Streptomyces coelicolor SCO7404 (SAM-dependent methyltransferase)

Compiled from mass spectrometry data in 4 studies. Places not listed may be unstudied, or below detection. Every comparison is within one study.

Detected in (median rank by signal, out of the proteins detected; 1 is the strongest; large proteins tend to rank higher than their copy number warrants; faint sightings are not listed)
* cultured cells	no. 460 of 1900 (4 studies, 310 to 640)

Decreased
* mycelium of Streptomyces coelicolor M1152 from batch fermentations; 65 h vs 33 h after inoculation (after vs before phosphate depletion): 3x (n=3)
* Streptomyces coelicolor colonies grown on SFM agar; strain 2H1A vs wild type: 11x (n=3)
* Streptomyces coelicolor colonies grown on SFM agar; strain 2H1I vs wild type: 26x (n=3)
* Streptomyces coelicolor colonies grown on SFM agar; strain 8H1B vs wild type: 15x (n=3)
* Streptomyces coelicolor colonies grown on SFM agar; strain 9H1A vs wild type: 24x (n=3)
* Streptomyces coelicolor colonies grown on SFM agar; strain 9H1B vs wild type: 13x (n=3)